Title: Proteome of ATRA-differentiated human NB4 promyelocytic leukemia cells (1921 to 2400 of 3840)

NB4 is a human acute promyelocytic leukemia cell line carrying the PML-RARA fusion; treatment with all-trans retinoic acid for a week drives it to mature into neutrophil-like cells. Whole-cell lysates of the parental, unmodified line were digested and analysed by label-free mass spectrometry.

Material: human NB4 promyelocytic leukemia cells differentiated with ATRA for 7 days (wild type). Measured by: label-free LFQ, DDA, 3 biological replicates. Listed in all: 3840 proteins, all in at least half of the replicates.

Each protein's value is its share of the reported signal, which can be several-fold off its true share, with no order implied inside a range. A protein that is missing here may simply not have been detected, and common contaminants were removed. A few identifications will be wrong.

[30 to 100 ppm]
Acetoacetyl-CoA synthetase (AACS); L-aminoadipate-semialdehyde dehydrogenase-phosphopantetheinyl transferase (AASDHPPT); ATP-binding cassette sub-family D member 1 (ABCD1); BRISC complex subunit Abraxas 2 (ABRAXAS2); Short/branched chain specific acyl-CoA dehydrogenase, mitochondrial (ACADSB); Arf-GAP with coiled-coil, ANK repeat and PH domain-containing protein 2 (ACAP2); Prostatic acid phosphatase (ACP3); Malonate--CoA ligase ACSF3, mitochondrial (ACSF3); Activity-dependent neuroprotector homeobox protein (ADNP); ADP-ribosylhydrolase ARH3 (ADPRS); Arf-GAP domain and FG repeat-containing protein 1 (AGFG1); Protein ELYS (AHCTF1).
A-kinase anchor protein 9 (AKAP9); 5-aminolevulinate synthase, non-specific, mitochondrial (ALAS1); Aldehyde dehydrogenase X, mitochondrial (ALDH1B1); Delta-1-pyrroline-5-carboxylate dehydrogenase, mitochondrial (ALDH4A1); RNA demethylase ALKBH5 (ALKBH5); AP-2 complex subunit alpha-2 (AP2A2); AP-3 complex subunit mu-1 (AP3M1); Apoptotic protease-activating factor 1 (APAF1); DCC-interacting protein 13-alpha (APPL1); ADP-ribosylation factor 5 (ARF5); Brefeldin A-inhibited guanine nucleotide-exchange protein 2 (ARFGEF2); Arginine and glutamate-rich protein 1 (ARGLU1).
Rho GTPase-activating protein 35 (ARHGAP35); AT-rich interactive domain-containing protein 1A (ARID1A); ADP-ribosylation factor-like protein 6-interacting protein 4 (ARL6IP4); Autophagy protein 5 (ATG5); V-type proton ATPase 116 kDa subunit a 1 (ATP6V0A1); V-type proton ATPase subunit D (ATP6V1D); V-type proton ATPase subunit G 1 (ATP6V1G1); Ataxin-10 (ATXN10); Ataxin-2-like protein (ATXN2L); Lipid droplet-regulating VLDL assembly factor AUP1 (AUP1); Beta-1,4-galactosyltransferase 1 (B4GALT1); BRISC and BRCA1-A complex member 2 (BABAM2).
Bcl-2 homologous antagonist/killer (BAK1); 2-oxoisovalerate dehydrogenase subunit alpha, mitochondrial (BCKDHA); Biorientation of chromosomes in cell division protein 1-like 1 (BOD1L1); ADP-ribosyl cyclase/cyclic ADP-ribose hydrolase 2 (BST1); Bone marrow stromal antigen 2 (BST2); Splicing factor C9orf78 (C9orf78); Calcium-binding and coiled-coil domain-containing protein 2 (CALCOCO2); Chromobox protein homolog 1 (CBX1); Coiled-coil domain-containing protein 9 (CCDC9); Coiled-coil domain-containing protein 93 (CCDC93); CD2 antigen cytoplasmic tail-binding protein 2 (CD2BP2); Complement component C1q receptor (CD93).
Pre-mRNA-processing factor 17 (CDC40); Parafibromin (CDC73); Cyclin-dependent kinase 2 (CDK2); Cyclin-dependent kinase 9 (CDK9); Cysteine dioxygenase type 1 (CDO1); Mitochondrial intermembrane space import and assembly protein 40 (CHCHD4); Charged multivesicular body protein 2a (CHMP2A); Calcineurin B homologous protein 1 (CHP1); Cytosolic iron-sulfur assembly component 2B (CIAO2B); Protein CIP2A (CIP2A); Methylosome subunit pICln (CLNS1A); ATP-dependent Clp protease proteolytic subunit, mitochondrial (CLPP).
ATP-dependent clpX-like chaperone, mitochondrial (CLPX); Clathrin light chain B (CLTB); COMM domain-containing protein 2 (COMMD2); Coatomer subunit gamma-2 (COPG2); Cytochrome c oxidase assembly protein COX20, mitochondrial (COX20); Copine-2 (CPNE2); Oxygen-dependent coproporphyrinogen-III oxidase, mitochondrial (CPOX); Cleavage and polyadenylation specificity factor subunit 2 (CPSF2); Cleavage and polyadenylation specificity factor subunit 3 (CPSF3); Cleavage stimulation factor subunit 2 (CSTF2); C-terminal-binding protein 2 (CTBP2); Di-N-acetylchitobiase (CTBS).
RNA polymerase-associated protein CTR9 homolog (CTR9); Cullin-4A (CUL4A); Copper homeostasis protein cutC homolog (CUTC); NADH-cytochrome b5 reductase 1 (CYB5R1); Aspartate--tRNA ligase, mitochondrial (DARS2); Deoxycytidine kinase (DCK); Dynactin subunit 3 (DCTN3); Dynactin subunit 4 (DCTN4); Protein DDI1 homolog 2 (DDI2); DDRGK domain-containing protein 1 (DDRGK1); Probable ATP-dependent RNA helicase DDX47 (DDX47); ATP-dependent RNA helicase DDX50 (DDX50).
Probable ATP-dependent RNA helicase DDX52 (DDX52); ATP-dependent RNA helicase DDX55 (DDX55); DNA fragmentation factor subunit alpha (DFFA); Dihydrofolate reductase (DHFR); Pre-mRNA-splicing factor ATP-dependent RNA helicase DHX16 (DHX16); ATP-dependent RNA helicase DHX30 (DHX30); ATP-dependent DNA/RNA helicase DHX36 (DHX36); DnaJ homolog subfamily C member 10 (DNAJC10); DnaJ homolog subfamily C member 2 (DNAJC2); DNA (cytosine-5)-methyltransferase 3A (DNMT3A); Deoxynucleotidyltransferase terminal-interacting protein 1 (DNTTIP1); Docking protein 3 (DOK3).
Dolichol-phosphate mannosyltransferase subunit 1 (DPM1); Developmentally-regulated GTP-binding protein 2 (DRG2); Dystonin (DST); Cytoplasmic dynein 1 intermediate chain 2 (DYNC1I2); Dynein light chain Tctex-type 1 (DYNLT1); Probable rRNA-processing protein EBP2 (EBNA1BP2); 3-beta-hydroxysteroid-Delta(8),Delta(7)-isomerase (EBP); Eukaryotic translation initiation factor 1b (EIF1B); Translation initiation factor eIF2B subunit gamma (EIF2B3); Translation initiation factor eIF2B subunit epsilon (EIF2B5); ETS-related transcription factor Elf-1 (ELF1); Alpha-endosulfine (ENSA).
Protein 4.1 (EPB41); Epidermal growth factor receptor substrate 15-like 1 (EPS15L1); Exocyst complex component 1 (EXOC1); Exocyst complex component 4 (EXOC4); Exocyst complex component 7 (EXOC7); Exosome complex component RRP4 (EXOSC2); Oxaloacetate tautomerase FAHD1, mitochondrial (FAHD1); Protein FAM3C (FAM3C); Fatty acyl-CoA reductase 2 (FAR2); Ferredoxin-2, mitochondrial (FDX2); FYVE, RhoGEF and PH domain-containing protein 3 (FGD3); FYVE, RhoGEF and PH domain-containing protein 4 (FGD4).
Pre-mRNA 3'-end-processing factor FIP1 (FIP1L1); Friend leukemia integration 1 transcription factor (FLI1); Filamin-A (FLNA); Fibronectin type-III domain-containing protein 3A (FNDC3A); Protein farnesyltransferase/geranylgeranyltransferase type-1 subunit alpha (FNTA); Protein FRG1 (FRG1); FYN-binding protein 1 (FYB1); UDP-glucose 4-epimerase (GALE); N-acetylgalactosamine-6-sulfatase (GALNS); Polypeptide N-acetylgalactosaminyltransferase 2 (GALNT2); Transcriptional repressor p66-alpha (GATAD2A); Guanylate-binding protein 2 (GBP2).
Gamma-glutamylcyclotransferase (GGCT); Glucose-induced degradation protein 8 homolog (GID8); GRB10-interacting GYF protein 2 (GIGYF2); Guanine nucleotide-binding protein subunit alpha-13 (GNA13); Guanine nucleotide-binding protein G(i) subunit alpha-3 (GNAI3); Golgi phosphoprotein 3 (GOLPH3); G-patch domain and KOW motifs-containing protein (GPKOW); Phospholipid hydroperoxide glutathione peroxidase GPX4 (GPX4); Transcription initiation factor IIB (GTF2B); Transcription initiation factor IIE subunit beta (GTF2E2); General transcription factor 3C polypeptide 1 (GTF3C1); General transcription factor 3C polypeptide 4 (GTF3C4).
General transcription factor 3C polypeptide 5 (GTF3C5); Gametocyte-specific factor 1 (GTSF1); Histone H1.4 (H1-4); Histone H3.1 (H3C1); Protein deacetylase HDAC6 (HDAC6); 3'-5' exoribonuclease HELZ2 (HELZ2); Protein HEXIM1 (HEXIM1); Protein Hikeshi (HIKESHI); Adenosine 5'-monophosphoramidase HINT2 (HINT2); Hydroxymethylglutaryl-CoA lyase, mitochondrial (HMGCL); Hydroxysteroid dehydrogenase-like protein 2 (HSDL2); Heat shock 70 kDa protein 14 (HSPA14).
17S U2 SnRNP complex component HTATSF1 (HTATSF1); Interferon gamma receptor 1 (IFNGR1); DNA-binding protein Ikaros (IKZF1); 2-hydroxyacyl-CoA lyase 2 (ILVBL); MICOS complex subunit MIC60 (IMMT); U3 small nucleolar ribonucleoprotein protein IMP3 (IMP3); Inositol polyphosphate-4-phosphatase type I A (INPP4A); Integrator complex subunit 14 (INTS14); Interleukin-1 receptor-associated kinase 4 (IRAK4); Interferon regulatory factor 2-binding protein 1 (IRF2BP1); Isochorismatase domain-containing protein 1 (ISOC1); Integrin alpha-4 (ITGA4).
Inositol-tetrakisphosphate 1-kinase (ITPK1); Influenza virus NS1A-binding protein (IVNS1ABP); Protein IWS1 homolog (IWS1); Jupiter microtubule associated homolog 1 (JPT1); Lysine-specific demethylase 3B (KDM3B); Kelch-like ECH-associated protein 1 (KEAP1); Kinesin light chain 1 (KLC1); GTPase KRas (KRAS); Ragulator complex protein LAMTOR2 (LAMTOR2); Lipopolysaccharide-responsive and beige-like anchor protein (LRBA); Leucine-rich melanocyte differentiation-associated protein (LRMDA); U6 snRNA-associated Sm-like protein LSm2 (LSM2).
U6 snRNA-associated Sm-like protein LSm6 (LSM6); U6 snRNA-associated Sm-like protein LSm7 (LSM7); Protein LZIC (LZIC); Microtubule-actin cross-linking factor 1, isoforms 1/2/3/4/5 (MACF1); Protein MAK16 homolog (MAK16); Microtubule-associated protein 1 light chain 3 beta (MAP1LC3B/MAP1LC3B2/MAP1LC3A); Dual specificity mitogen-activated protein kinase kinase 1 (MAP2K1); Dual specificity mitogen-activated protein kinase kinase 4 (MAP2K4); Methyl-CpG-binding domain protein 2 (MBD2); Mast cell-expressed membrane protein 1 (MCEMP1); Mediator of DNA damage checkpoint protein 1 (MDC1); Methionine aminopeptidase 2 (METAP2).
Microfibrillar-associated protein 1 (MFAP1); Major facilitator superfamily domain-containing protein 10 (MFSD10); Calcium uptake protein 1, mitochondrial (MICU1); Protein MIX23 (MIX23); Mixed lineage kinase domain-like protein (MLKL); MMS19 nucleotide excision repair protein homolog (MMS19); Mortality factor 4-like protein 1 (MORF4L1); Helicase MOV-10 (MOV10); Mannose-6-phosphate isomerase (MPI); Large ribosomal subunit protein uL1m (MRPL1); Large ribosomal subunit protein uL11m (MRPL11); Large ribosomal subunit protein uL13m (MRPL13).
Large ribosomal subunit protein bL17m (MRPL17); Large ribosomal subunit protein uL23m (MRPL23); Large ribosomal subunit protein uL24m (MRPL24); Large ribosomal subunit protein mL38 (MRPL38); Large ribosomal subunit protein mL39 (MRPL39); Large ribosomal subunit protein uL4m (MRPL4); Large ribosomal subunit protein mL40 (MRPL40); Large ribosomal subunit protein mL41 (MRPL41); Large ribosomal subunit protein uL29m (MRPL47); Large ribosomal subunit protein mL49 (MRPL49); Large ribosomal subunit protein mL62 (MRPL58); Small ribosomal subunit protein uS17m (MRPS17).
Small ribosomal subunit protein mS23 (MRPS23); Small ribosomal subunit protein mS27 (MRPS27); Small ribosomal subunit protein uS7m (MRPS7); Diphosphomevalonate decarboxylase (MVD); E3 ubiquitin-protein ligase MYCBP2 (MYCBP2); Myoferlin (MYOF); Glutamine-dependent NAD(+) synthetase (NADSYN1); Alpha-N-acetylgalactosaminidase (NAGA); Nuclear cap-binding protein subunit 2 (NCBP2); Nuclear receptor coactivator 5 (NCOA5); Nuclear receptor corepressor 1 (NCOR1); NADH dehydrogenase [ubiquinone] 1 alpha subcomplex subunit 12 (NDUFA12).
NADH dehydrogenase [ubiquinone] 1 alpha subcomplex subunit 2 (NDUFA2); NADH dehydrogenase [ubiquinone] 1 alpha subcomplex subunit 3 (NDUFA3); NADH dehydrogenase [ubiquinone] 1 alpha subcomplex subunit 7 (NDUFA7); NADH dehydrogenase [ubiquinone] 1 alpha subcomplex assembly factor 4 (NDUFAF4); NADH dehydrogenase [ubiquinone] 1 beta subcomplex subunit 11, mitochondrial (NDUFB11); NADH dehydrogenase [ubiquinone] 1 beta subcomplex subunit 4 (NDUFB4); NADH dehydrogenase [ubiquinone] 1 beta subcomplex subunit 6 (NDUFB6); NADH dehydrogenase [ubiquinone] iron-sulfur protein 6, mitochondrial (NDUFS6); Negative elongation factor A (NELFA); Negative elongation factor E (NELFE); Cysteine desulfurase (NFS1); NIF3-like protein 1 (NIF3L1).
NF-kappa-B-repressing factor (NKRF); Neurolysin, mitochondrial (NLN); NLR family CARD domain-containing protein 4 (NLRC4); Nucleolar complex protein 3 homolog (NOC3L); Nucleolar protein 10 (NOL10); Nucleolar protein 6 (NOL6); H/ACA ribonucleoprotein complex subunit 3 (NOP10); Nucleolar protein 16 (NOP16); Glucocorticoid receptor (NR3C1); Nardilysin (NRDC); Cancer-related nucleoside-triphosphatase (NTPCR); NudC domain-containing protein 2 (NUDCD2).
NudC domain-containing protein 3 (NUDCD3); Oxidized purine nucleoside triphosphate hydrolase (NUDT1); Diphosphoinositol polyphosphate phosphohydrolase NUDT4B (NUDT4B/NUDT4/NUDT11/…); Nuclear pore complex protein Nup160 (NUP160); Nucleoporin NUP35 (NUP35); Nuclear pore complex protein Nup85 (NUP85); Ornithine aminotransferase, mitochondrial (OAT); Osteopetrosis-associated transmembrane protein 1 (OSTM1); Mitochondrial inner membrane protein OXA1L (OXA1L); RNA polymerase II-associated factor 1 homolog (PAF1); Polyadenylate-binding protein-interacting protein 1 (PAIP1); Poly(A) polymerase alpha (PAPOLA).
Protein PAT1 homolog 1 (PATL1); Protein polybromo-1 (PBRM1); Propionyl-CoA carboxylase alpha chain, mitochondrial (PCCA); Propionyl-CoA carboxylase beta chain, mitochondrial (PCCB); Pericentriolar material 1 protein (PCM1); PEST proteolytic signal-containing nuclear protein (PCNP); Ethanolamine-phosphate cytidylyltransferase (PCYT2); Retinal rod rhodopsin-sensitive cGMP 3',5'-cyclic phosphodiesterase subunit delta (PDE6D); PDZ and LIM domain protein 5 (PDLIM5); 3-phosphoinositide-dependent protein kinase 1 (PDPK1/PDPK2P); Proline-, glutamic acid- and leucine-rich protein 1 (PELP1); Xaa-Pro dipeptidase (PEPD).
Peroxisomal membrane protein PEX14 (PEX14); PHD finger-like domain-containing protein 5A (PHF5A); PHD finger protein 6 (PHF6); GPI-anchor transamidase component PIGT (PIGT); Phosphatidylinositol 4,5-bisphosphate 3-kinase catalytic subunit delta isoform (PIK3CD); Peptidyl-prolyl cis-trans isomerase NIMA-interacting 4 (PIN4); PITH domain-containing protein 1 (PITHD1); Phosphomannomutase 2 (PMM2); Mitochondrial-processing peptidase subunit beta (PMPCB); Phosphomevalonate kinase (PMVK); DNA polymerase delta catalytic subunit (POLD1); DNA-directed RNA polymerase I subunit RPA1 (POLR1A).
DNA-directed RNA polymerase II subunit RPB1 (POLR2A); DNA-directed RNA polymerase II subunit RPB3 (POLR2C); DNA-directed RNA polymerases I, II, and III subunit RPABC3 (POLR2H); Amidophosphoribosyltransferase (PPAT); Peptidyl-prolyl cis-trans isomerase G (PPIG); Protein phosphatase methylesterase 1 (PPME1); Nuclear inhibitor of protein phosphatase 1 (PPP1R8); Neurabin-2 (PPP1R9B); Serine/threonine-protein phosphatase 2A 56 kDa regulatory subunit alpha isoform (PPP2R5A); Serine/threonine-protein phosphatase 6 catalytic subunit (PPP6C); Serine/threonine-protein phosphatase 6 regulatory subunit 1 (PPP6R1); Polyglutamine-binding protein 1 (PQBP1).
Guanine nucleotide-exchange factor SEC12 (PREB); Protein kinase C alpha type (PRKCA); Interferon-inducible double-stranded RNA-dependent protein kinase activator A (PRKRA); Pre-mRNA-splicing factor 38B (PRPF38B); Pre-mRNA-processing factor 39 (PRPF39); Phosphoribosyl pyrophosphate synthase-associated protein 1 (PRPSAP1); Phosphoserine aminotransferase (PSAT1); 26S proteasome non-ATPase regulatory subunit 10 (PSMD10); Phosphatidylinositol 3,4,5-trisphosphate 3-phosphatase and dual-specificity protein phosphatase PTEN (PTEN); Prostaglandin E synthase (PTGES); Tyrosine-protein phosphatase non-receptor type 23 (PTPN23); Receptor-type tyrosine-protein phosphatase epsilon (PTPRE).
Pseudouridine-5'-phosphatase (PUDP); Periodic tryptophan protein 2 homolog (PWP2); Rab11 family-interacting protein 1 (RAB11FIP1); Ras-related protein Rab-32 (RAB32); Ras-related protein Rab-35 (RAB35); Rab3 GTPase-activating protein non-catalytic subunit (RAB3GAP2); Geranylgeranyl transferase type-2 subunit alpha (RABGGTA); UV excision repair protein RAD23 homolog A (RAD23A); Ras-related protein Ral-A (RALA); Rap1 GTPase-GDP dissociation stimulator 1 (RAP1GDS1); Ras-related protein Rap-2b (RAP2B); Ras-related protein Rap-2c (RAP2C).
RAS protein activator like-3 (RASAL3); RAS guanyl-releasing protein 2 (RASGRP2); Ras association domain-containing protein 2 (RASSF2); Probable RNA-binding protein 19 (RBM19); RNA-binding protein 27 (RBM27); RNA-binding protein 28 (RBM28); REST corepressor 1 (RCOR1); Radixin (RDX); Receptor expression-enhancing protein 5 (REEP5); Transcription factor p65 (RELA); Protein RER1 (RER1); Replication factor C subunit 1 (RFC1).
Replication factor C subunit 2 (RFC2); Replication factor C subunit 5 (RFC5); Mitochondrial Rho GTPase 1 (RHOT1); Telomere-associated protein RIF1 (RIF1); E3 ubiquitin-protein ligase RNF114 (RNF114); mRNA cap guanine-N(7) methyltransferase (RNMT); Rho-associated protein kinase 2 (ROCK2); Large ribosomal subunit protein eL43 (RPL37A); Small ribosomal subunit protein eS10 (RPS10/RPS10P5); Small ribosomal subunit protein uS8 (RPS15A); Ubiquitin-ribosomal protein eS31 fusion protein (RPS27A); Ribosomal RNA-processing protein 8 (RRP8).
RUN and FYVE domain-containing protein 1 (RUFY1); Secretory carrier-associated membrane protein 1 (SCAMP1); Secretory carrier-associated membrane protein 3 (SCAMP3); Scavenger receptor class B member 1 (SCARB1); Sec1 family domain-containing protein 1 (SCFD1); Protein transport protein Sec16A (SEC16A); Protein transport protein Sec24D (SEC24D); Protein transport protein Sec61 subunit alpha isoform 1 (SEC61A1/SEC61A2); Nucleoporin SEH1 (SEH1L); Protein sel-1 homolog 1 (SEL1L); Selenoprotein F (SELENOF); Protein adenylyltransferase SelO, mitochondrial (SELENOO).
Selenide, water dikinase 1 (SEPHS1); Serpin B8 (SERPINB8); Splicing factor 3B subunit 4 (SF3B4); Splicing factor 3B subunit 5 (SF3B5); Splicing factor 3B subunit 6 (SF3B6); Endophilin-A2 (SH3GL1); Endophilin-B1 (SH3GLB1); Leucine-rich repeat protein SHOC-2 (SHOC2); Signal-induced proliferation-associated protein 1 (SIPA1); ADP/ATP translocase 3 (SLC25A6); Solute carrier family 2, facilitated glucose transporter member 1 (SLC2A1); Choline transporter-like protein 1 (SLC44A1).
Schlafen family member 11 (SLFN11); Stromal membrane-associated protein 2 (SMAP2); Beta-1-syntrophin (SNTB1); Sterol O-acyltransferase 1 (SOAT1); Maspardin (SPG21); Leukosialin (SPN); RNA polymerase II subunit A C-terminal domain phosphatase SSU72 (SSU72); Serine/threonine-protein kinase 38 (STK38); Syntaxin-7 (STX7); Syntaxin-binding protein 3 (STXBP3); ATP-dependent RNA helicase SUPV3L1, mitochondrial (SUPV3L1); TBC1 domain family member 1 (TBC1D1).
TBC1 domain family member 5 (TBC1D5); Tubulin-specific chaperone E (TBCE); FAST kinase domain-containing protein 4 (TBRG4); Telomeric repeat-binding factor 2 (TERF2); Telomeric repeat-binding factor 2-interacting protein 1 (TERF2IP); Testis-expressed protein 10 (TEX10); Alpha-globin transcription factor CP2 (TFCP2); THO complex subunit 6 (THOC6); Nucleolysin TIAR (TIAL1); Mitochondrial import inner membrane translocase subunit Tim9 (TIMM9); Transmembrane 9 superfamily member 4 (TM9SF4); Translation machinery-associated protein 16 (TMA16).
Translation machinery-associated protein 7B (TMA7B/TMA7); Transmembrane emp24 domain-containing protein 5 (TMED5); Transmembrane emp24 domain-containing protein 7 (TMED7); Transmembrane protein 192 (TMEM192); Cell cycle control protein 50A (TMEM30A); Transmembrane protein 33 (TMEM33); Protein disulfide-isomerase TMX3 (TMX3); Transportin-2 (TNPO2); Mitochondrial import receptor subunit TOM34 (TOMM34); Mitochondrial import receptor subunit TOM5 homolog (TOMM5); Torsin-2A (TOR2A); tRNA (guanine(37)-N(1))-methyltransferase (TRMT5).
tRNA (adenine(58)-N(1))-methyltransferase catalytic subunit TRMT61A (TRMT61A); CCA tRNA nucleotidyltransferase 1, mitochondrial (TRNT1); Tetratricopeptide repeat protein 1 (TTC1); Protein tweety homolog 3 (TTYH3); Gamma-tubulin complex component 3 (TUBGCP3); Thioredoxin domain-containing protein 9 (TXNDC9); Thymidylate synthase (TYMS); UDP-N-acetylhexosamine pyrophosphorylase-like protein 1 (UAP1L1); Ubiquitin-like protein 5 (UBL5); Ubiquilin-4 (UBQLN4); E3 UFM1-protein ligase 1 (UFL1); Uroporphyrinogen decarboxylase (UROD).
Ubiquitin carboxyl-terminal hydrolase 10 (USP10); U3 small nucleolar RNA-associated protein 15 homolog (UTP15); U3 small nucleolar RNA-associated protein 18 homolog (UTP18); Small subunit processome component 20 homolog (UTP20); Protein virilizer homolog (VIRMA); Vitamin K epoxide reductase complex subunit 1-like protein 1 (VKORC1L1); Vacuolar protein sorting-associated protein 26B (VPS26B); Vacuolar protein sorting-associated protein 33A (VPS33A); Vacuolar protein sorting-associated protein 33B (VPS33B); V-type immunoglobulin domain-containing suppressor of T-cell activation (VSIR); Wings apart-like protein homolog (WAPL); WASH complex subunit 4 (WASHC4).
WASH complex subunit 5 (WASHC5); WD repeat-containing protein 18 (WDR18); WD repeat-containing protein 43 (WDR43); WD repeat-containing protein 5 (WDR5); WD repeat-containing protein 75 (WDR75); ATPase WRNIP1 (WRNIP1); Pre-mRNA-splicing regulator WTAP (WTAP); ATP-dependent zinc metalloprotease YME1L1 (YME1L1); Zinc finger CCCH domain-containing protein 14 (ZC3H14); Zinc finger CCCH domain-containing protein 18 (ZC3H18); Zinc finger CCCH domain-containing protein 4 (ZC3H4); Zinc finger CCHC domain-containing protein 8 (ZCCHC8).
Zinc finger MYM-type protein 3 (ZMYM3); Zinc finger Ran-binding domain-containing protein 2 (ZRANB2); Centromere/kinetochore protein zw10 homolog (ZW10).

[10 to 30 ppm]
Rho guanine nucleotide exchange factor 18 (ARHGEF18); C5a anaphylatoxin chemotactic receptor 1 (C5AR1); Antigen-presenting glycoprotein CD1d (CD1D); Probable ATP-dependent RNA helicase DDX20 (DDX20); ATP-dependent RNA helicase DDX24 (DDX24); Dimethyladenosine transferase (DIMT1); Dipeptidyl peptidase 9 (DPP9); Ribosomal RNA small subunit methyltransferase NEP1 (EMG1); Exocyst complex component 3 (EXOC3); FH1/FH2 domain-containing protein 1 (FHOD1); Glia maturation factor beta (GMFB); High mobility group protein HMG-I/HMG-Y (HMGA1); Hydroxymethylglutaryl-CoA synthase, cytoplasmic (HMGCS1); Huntingtin (HTT); Interferon-induced helicase C domain-containing protein 1 (IFIH1); Lysocardiolipin acyltransferase 1 (LCLAT1); LIM domain-containing protein 2 (LIMD2); Mitogen-activated protein kinase 3 (MAPK3); Midasin (MDN1); Melanoma inhibitory activity protein 2 (MIA2); Small ribosomal subunit protein mS40 (MRPS18B); Serine/threonine-protein kinase mTOR (MTOR); Nucleoporin NUP188 (NUP188); Pyruvate dehydrogenase phosphatase regulatory subunit, mitochondrial (PDPR); Xaa-Arg dipeptidase (PM20D2); Serine/threonine-protein phosphatase 2A 55 kDa regulatory subunit B alpha isoform (PPP2R2A); Protein PRRC2C (PRRC2C); Proto-oncogene c-Rel (REL); Regulation of nuclear pre-mRNA domain-containing protein 1A (RPRD1A); U2 small nuclear ribonucleoprotein B'' (SNRPB2).
Transcription factor PU.1 (SPI1); Treacle protein (TCOF1); Ubiquitin carboxyl-terminal hydrolase isozyme L1 (UCHL1).